== Gallus gallus VPS33B (Isoform of A0A1L1RZN9, Uncharacterized protein) [A0A3S5ZPB6] ==

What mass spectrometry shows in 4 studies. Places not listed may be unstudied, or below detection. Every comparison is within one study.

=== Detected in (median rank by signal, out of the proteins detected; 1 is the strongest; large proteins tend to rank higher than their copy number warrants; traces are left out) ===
DT40 cells — no. 2400 of 5100 (2 studies, 2300 to 2500)
brain — no. 3400 of 6300 (1 study)
midbrain — no. 3900 of 5800 (1 study)